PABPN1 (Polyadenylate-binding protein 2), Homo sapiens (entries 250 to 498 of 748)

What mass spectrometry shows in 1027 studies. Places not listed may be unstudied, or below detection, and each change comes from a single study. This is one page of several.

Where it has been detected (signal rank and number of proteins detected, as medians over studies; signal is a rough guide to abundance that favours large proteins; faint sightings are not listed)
- NCI-H2030 cells; #1200 of 5600 (2 studies, 970 to 1400)
- MKL-1 cells (Homo sapiens with Merkel cell polyomavirus); #1000 of 3900 (1 study)
- JHOC-5 cells; #1300 of 6900 (2 studies, 550 to 2100)
- DU145 cells; #1300 of 6200 (2 studies, 950 to 1600)
- HMy2.C1R cells; #1400 of 7700 (1 study)
- H1944 cells; #830 of 2700 (1 study)
- MM.1S cells; #1200 of 5400 (5 studies, 940 to 1800)
- EBC-1 cells; #1100 of 5000 (2 studies, 820 to 1500)
- MCF7-TR cells; #580 of 1300 (1 study)
- acute myeloid leukemia cells; #1100 of 4300 (1 study)
- liver endothelial cells; #1500 of 8400 (1 study)
- iPS cells; #950 of 3400 (5 studies, 270 to 1200)
- T47D cells; #1200 of 5200 (6 studies, 1100 to 3200)
- nasal mucosa; #1000 of 4000 (1 study)
- MDA-MB-435 cells; #740 of 2000 (1 study)
- induced hepatocytes; #1300 of 5900 (1 study)
- glioblastoma cells; #990 of 3600 (5 studies, 800 to 2400)
- lung endothelial cells; #1500 of 8500 (1 study)
- A549 cells (Homo sapiens with Influenza A virus); #1500 of 8800 (2 studies, 1200 to 1900)
- U937 cells; #1200 of 4900 (5 studies, 570 to 1500)
- DKFZ-BT66 cells; #1300 of 5700 (1 study)
- A549 cells; #1300 of 6300 (19 studies, middle half 1100 to 1700)
- diffuse intrinsic pontine glioma cells; #850 of 2600 (1 study)
- aortic endothelial cells; #1500 of 8600 (1 study)
- MOLT-4 cells; #1200 of 5600 (2 studies, 850 to 1600)
- pelvis; #1200 of 5400 (1 study)
- HGEK-16 gingival keratinocytes (Homo sapiens with Aggregatibacter aphrophilus); #960 of 3300 (1 study)
- SKOV3-IP1 cells; #1300 of 6300 (1 study)
- pancreatic neuroendocrine neoplasm; #1400 of 7000 (1 study)
- neural retina; #480 of 810 (1 study)
- 1BR3-hTERT cells; #1400 of 7400 (1 study)
- SK-HEP-1 cells; #1000 of 3600 (1 study)
- A375 cells; #1300 of 6000 (10 studies, middle half 890 to 1600)
- Calu-3 cells (Homo sapiens with Severe acute respiratory syndrome coronavirus 2); #1500 of 7400 (3 studies, 1300 to 2500)
- cardiac endothelial cells; #1600 of 8400 (1 study)
- NCI-H1568 cells; #1400 of 7200 (1 study)
- CHLA-266 cells; #890 of 2700 (1 study)
- U-87 MG cells; #1500 of 7400 (3 studies, 430 to 1700)
- HGEK-16 gingival keratinocytes; #950 of 3100 (1 study)
- 2-cell embryo; #1300 of 6100 (1 study)
- Ewing sarcoma xenograft tumors (Homo sapiens with Mus musculus); #1300 of 5600 (1 study)
- mature monocyte-derived dendritic cells (Homo sapiens with human herpesvirus 1); #1100 of 3800 (1 study)
- H460 cells; #1200 of 4800 (2 studies, 550 to 1800)
- iPSC-derived microglia; #1400 of 6500 (3 studies, 960 to 2000)
- umbilical vein endothelial cells; #1300 of 5400 (5 studies, 770 to 1600)
- blood outgrowth endothelial cells; #1600 of 8300 (1 study)
- astrocytes; #1300 of 5600 (1 study)
- Hep3B2.1-7 cells; #1400 of 6600 (1 study)
- SUIT-2.028 cells; #730 of 1700 (1 study)
- enteroids; #1400 of 6300 (1 study)
- coronary artery endothelial cells; #1100 of 3900 (4 studies, 460 to 1500)
- valve interstitial cells; #1500 of 7600 (1 study)
- breast cell lines; #860 of 2300 (1 study)
- CD8+ T cell clones; #950 of 2800 (1 study)
- cartilage chondrocytes; #1000 of 3100 (1 study)
- H4 cells; #1300 of 5100 (1 study)
- gastric cancer cell lines; #1600 of 7500 (1 study)
- OECM-1 cells; #1500 of 6700 (1 study)
- Ishikawa cells; #1500 of 6800 (1 study)
- 143B cells; #1200 of 4500 (1 study)
- differentiated neurons; #1000 of 3200 (1 study)
- synovial fibroblasts; #850 of 2200 (1 study)
- Huh1 cells; #1400 of 5900 (2 studies, 640 to 2200)
- THP-1 macrophages; #1000 of 3200 (10 studies, middle half 820 to 1300)
- brain microvascular endothelial cells; #1300 of 4700 (4 studies, 940 to 2200)
- MFM223 and MDA-MB-231 cells; #1500 of 6900 (1 study)
- hepatic progenitor cells; #1100 of 3400 (1 study)
- NCI-H1650 cells; #1100 of 3300 (1 study)
- PNT1A cells; #1400 of 5300 (1 study)
- neutrophils; #1000 of 2900 (2 studies, 680 to 1300)
- bladder cancer cell lines; #1300 of 4900 (1 study)
- HepaRG cells; #880 of 2200 (1 study)
- BT40 cells; #1300 of 4600 (1 study)
- iPSC-derived cardiomyocytes; #1100 of 3200 (6 studies, 190 to 1500)
- RD cells (Homo sapiens with Enterovirus A71); #960 of 2600 (1 study)
- LN-18 cells; #900 of 2300 (1 study)
- PeTa cells; #1100 of 3700 (1 study)
- primary hepatocytes; #1400 of 5400 (2 studies, 1300 to 1500)
- breast tumor; #1200 of 4100 (3 studies, 500 to 1300)
- TIG-3 cells; #1600 of 6700 (1 study)
- HGEK-16 gingival keratinocytes (Homo sapiens with Aggregatibacter aphrophilus with Aggregatibacter actinomycetemcomitans); #1100 of 3300 (1 study)
- PC-3 cells; #1500 of 6400 (7 studies, 1000 to 2700)
- breast lobules; #580 of 900 (1 study)
- HEK293A cells; #1300 of 4400 (1 study)
- mature monocyte-derived dendritic cells; #1200 of 3800 (1 study)
- C-28/I2 cells; #1200 of 3800 (1 study)
- small airway; #990 of 2600 (1 study)
- adrenal gland; #1500 of 6300 (1 study)
- pancreatic ductal adenocarcinoma cells; #740 of 1400 (1 study)
- regulatory T cells; #1100 of 3100 (1 study)
- pleura; #1500 of 5500 (1 study)
- LNCaP AI cells; #1600 of 6700 (1 study)
- MDA-MB-231 cells; #1300 of 4500 (29 studies, middle half 1000 to 1600)
- BT-549 cells; #1500 of 5900 (2 studies)
- heart; #1300 of 4400 (3 studies, 1200 to 1900)
- A431/CCKBR cells; #1200 of 3500 (1 study)
- SK-MEL-28 cells; #1600 of 7000 (2 studies, 1500 to 1700)
- skin; #1200 of 3400 (11 studies, middle half 820 to 1800)
- HCT116 cells; #1500 of 5700 (26 studies, middle half 1000 to 1800)
- ovarian carcinoma; #1300 of 4400 (1 study)
- SNU-387 cells; #1600 of 6300 (2 studies, 850 to 2300)
- epithelial cells; #1100 of 2900 (1 study)
- MDA-MB-468 cells; #1600 of 6700 (3 studies, 1100 to 3100)
- OE33 cells; #1500 of 5500 (1 study)
- differentiated SH-SY5Y cells; #730 of 1300 (1 study)
- iPSC-derived neuronal cells; #1800 of 7600 (1 study)
- MEL202 R625G-DEG cells; #1800 of 7900 (1 study)
- SiHa cells (Homo sapiens with Human papillomavirus type 16); #1300 of 3900 (1 study)
- pancreatic stellate cells; #1300 of 4200 (1 study)
- placenta; #790 of 1500 (2 studies, 630 to 960)
- glomeruli; #1300 of 3800 (2 studies, 1000 to 1500)
- U1 cells (Homo sapiens with Human immunodeficiency virus 1); #1600 of 6400 (1 study)
- Caco-2 cells (Homo sapiens with Severe acute respiratory syndrome coronavirus 2); #1500 of 5100 (4 studies, 1200 to 2400)
- CD3+ T cells; #1100 of 3100 (1 study)
- brainstem organoids; #1100 of 3000 (1 study)
- PC-3 and PC-3M cells; #1100 of 2600 (1 study)
- ABC-1 cells; #1200 of 3300 (1 study)
- SNU-423 cells; #1700 of 6600 (1 study)
- Caco-2 cells; #1500 of 5200 (5 studies, 630 to 3000)
- BPH1 cells; #830 of 1600 (1 study)
- glioblastoma stem cells; #1100 of 2900 (2 studies, 830 to 1400)
- monocytes; #1100 of 2800 (3 studies, 830 to 1700)
- Huh7 cells (Homo sapiens with SARS coronavirus); #1700 of 6500 (1 study)
- brain; #1400 of 4700 (3 studies, 1200 to 1700)
- colorectal cancer organoids; #1400 of 4600 (2 studies, 1300 to 1600)
- LM3 cells; #1500 of 5300 (1 study)
- differentiated neural progenitor cells; #1600 of 5900 (1 study)
- THP-1 cells (Homo sapiens with Mycobacterium marinum); #1200 of 3100 (1 study)
- WM-266-4 cells; #1100 of 2500 (1 study)
- lymphoblastoid cells; #1300 of 3600 (2 studies, 1200 to 1400)
- HFFF2 cells; #1800 of 6700 (1 study)
- conventional CD4+ T cells; #1200 of 3000 (1 study)
- esophageal epithelium; #1100 of 2500 (1 study)
- naive pluripotent stem cells; #1400 of 4300 (1 study)
- SK-OV-3 cells; #1400 of 3900 (5 studies, 560 to 2100)
- urothelial tumoroids; #1400 of 3800 (1 study)
- LNCaP-abl cells; #960 of 1900 (1 study)
- T2 cells; #1500 of 4700 (1 study)
- A1847 cells; #1500 of 4400 (1 study)
- cardiac organoids; #1300 of 3400 (1 study)
- midbrain organoids; #1500 of 4400 (2 studies, 970 to 2000)
- lung tumor; #1500 of 4700 (3 studies, 1500 to 2000)
- OKF6/TERT1 cells; #1400 of 4100 (1 study)
- ovarian clear cell carcinoma cells; #1800 of 6100 (1 study)
- SW1990 cells; #1900 of 7000 (1 study)
- dental pulp stem cells; #1500 of 4400 (1 study)
- UM-UC-3 cells; #1400 of 4100 (2 studies, 830 to 2100)
- MCF7 and T47D cells; #1900 of 7400 (1 study)
- SGBS preadipocytes; #1200 of 2600 (1 study)
- pheochromocytoma cells; #1400 of 3600 (1 study)
- bile duct; #1500 of 4600 (1 study)
- Huh7 cells (Homo sapiens with MERS coronavirus); #1900 of 6900 (1 study)
- HMEC-1 cells; #1300 of 3300 (1 study)
- WPMY-1 cells; #1300 of 3100 (1 study)
- NCI-H1975 cells; #1300 of 3000 (1 study)
- OVCAR-8 cells; #1800 of 6000 (1 study)
- colon; #1500 of 4300 (4 studies, 470 to 2600)
- monocyte-derived macrophages; #1500 of 4300 (7 studies, 950 to 2200)
- endothelial colony forming cells; #2100 of 8300 (1 study)
- urothelial tumor cells; #1400 of 3700 (1 study)
- C3A cells; #1400 of 3400 (1 study)
- dermis; #1200 of 2500 (2 studies, 760 to 1600)
- granulosa cells; #1500 of 4200 (2 studies, 1300 to 1700)
- A549 cells (Homo sapiens with Severe acute respiratory syndrome coronavirus 2); #1400 of 3600 (3 studies)
- HFFF2 cells (Homo sapiens with Human betaherpesvirus 5); #1900 of 6800 (1 study)
- podocytes; #1300 of 2900 (1 study)
- 2102Ep cells; #1300 of 3200 (1 study)
- SU-DIPGXIII cells; #1200 of 2600 (1 study)
- pancreatic tumor; #2000 of 7600 (1 study)
- blood neutrophils; #1500 of 3900 (8 studies, middle half 1300 to 1600)
- lymph node; #1100 of 2000 (1 study)
- cardiac fibroblasts; #1300 of 3200 (2 studies, 1300 to 1400)
- NB4 cells; #1500 of 3800 (1 study)
- Hs 578T cells; #1800 of 5500 (1 study)
- A549-ACE2 cells; #1800 of 6000 (2 studies, 1700 to 2000)
- LN-229 cells; #1300 of 2900 (1 study)
- iPSC-derived macrophages; #1700 of 5300 (3 studies, 1500 to 1800)
- aortic valve; #1500 of 3800 (1 study)
- limbal epithelial stem cells; #1500 of 4100 (1 study)
- hepatocyte-like cells; #1400 of 3300 (1 study)
- BJ-5ta cells; #2000 of 6400 (1 study)
- trophectoderm stem cells; #1300 of 3000 (1 study)
- internal thoracic artery endothelial cells; #1300 of 3000 (1 study)
- tumor; #1900 of 6200 (1 study)
- mesenchymal stem cells; #1700 of 4800 (4 studies, 1500 to 2000)
- iPSC-derived cardioids; #1700 of 4600 (1 study)
- A549 cells (Homo sapiens with Human adenovirus C serotype 5); #1900 of 5600 (1 study)
- honeycomb cyst airway; #1500 of 3500 (1 study)
- urinary bladder; #1700 of 4600 (1 study)
- kidney; #1300 of 3000 (3 studies, 1300 to 1500)
- A549-ACE2 cells (Homo sapiens with Severe acute respiratory syndrome-related coronavirus); #1900 of 5700 (1 study)
- dermal lymphatic endothelial cells; #1700 of 4600 (1 study)
- H1792 cells; #1400 of 2900 (1 study)
- chorionic villi; #980 of 1500 (1 study)
- SeAx cells; #1500 of 3500 (1 study)
- skin fibroblasts; #1500 of 3800 (5 studies, 980 to 1900)
- gastric tumor stroma; #990 of 1500 (1 study)
- endothelial cells; #1700 of 4300 (1 study)
- keratinocytes; #1600 of 4100 (2 studies, 1500 to 1700)
- A673 cells; #2000 of 5900 (2 studies, 1100 to 2800)
- U251 cells; #1900 of 5400 (3 studies, 1200 to 3200)
- melanoma; #2200 of 7400 (2 studies, 2000 to 2400)
- meninges; #1400 of 3100 (1 study)
- skull; #1700 of 4200 (2 studies, 1300 to 2100)
- mitral valve; #1400 of 3000 (1 study)
- gingival crevicular fluid (Homo sapiens with microbial community); #1300 of 2500 (1 study)
- stratum corneum; #1500 of 3500 (1 study)
- interventricular septum; #1900 of 5400 (1 study)
- luminal progenitor cells; #2000 of 5800 (1 study)
- gingiva; #990 of 1400 (1 study)
- N/TERT keratinocytes; #1800 of 4700 (1 study)
- lung; #1900 of 5300 (4 studies, 980 to 6200)
- HLE-B3 cells; #1800 of 4600 (1 study)
- PANC-1 and stellate cell co-culture; #1200 of 2200 (1 study)
- mature scar; #980 of 1400 (1 study)
- dermal fibroblasts; #2000 of 5800 (3 studies, 960 to 2300)
- metastatic pancreatic ductal adenocarcinoma tumor; #2200 of 7000 (1 study)
- placental villi; #1500 of 3200 (1 study)
- liver; #1800 of 4700 (13 studies, middle half 1600 to 2100)
- SW480 and SW620 cells; #1600 of 3700 (1 study)
- HFF-1 cells (Homo sapiens with Human betaherpesvirus 5); #1900 of 5100 (1 study)
- cultured cancer cells; #2400 of 8300 (1 study)
- intracellular in epithelial cells (Pseudomonas aeruginosa with Homo sapiens); #1700 of 4200 (1 study)
- epithelium overlying fibroblastic foci; #1300 of 2500 (1 study)
- HepAD38 cells; #1800 of 4400 (1 study)
- 92-1 cells; #1400 of 2900 (1 study)
- OVSAHO cells; #1900 of 5000 (1 study)
- RMG-1 cells; #1400 of 2500 (1 study)
- colon organoids; #1400 of 2800 (2 studies, 650 to 2200)
- HBLAK cells; #1300 of 2400 (1 study)
- KM12 cells; #1800 of 4300 (1 study)
- NCI-H838 cells; #1500 of 3100 (1 study)
- colon submucosa/wall; #1500 of 3000 (1 study)
- tumor interstitial fluid; #1300 of 2200 (1 study)
- MRC-5 cells; #1600 of 3500 (1 study)
- fibroblastic foci; #1400 of 2700 (1 study)
- CaOV3 cells; #1900 of 5000 (1 study)
- fibroblasts; #1900 of 4700 (3 studies, 440 to 2000)
- myocardium; #2100 of 6000 (1 study)
- myospheres; #1400 of 2500 (1 study)
- KURAMOCHI cells; #2000 of 5100 (1 study)
- meibomian gland carcinoma cells; #1700 of 3800 (1 study)
- IGROV1 cells; #2000 of 5200 (1 study)
- substantia nigra; #2000 of 5200 (1 study)
- KGN cells; #1800 of 4100 (3 studies, 1600 to 2200)
- skin organoid epidermis; #2400 of 7100 (1 study)
- cultured breast cell line; #2300 of 6900 (1 study)
- WaGa cells (Homo sapiens with Merkel cell polyomavirus); #1800 of 4200 (1 study)
- colon mucosa; #1800 of 4200 (3 studies, 1400 to 2200)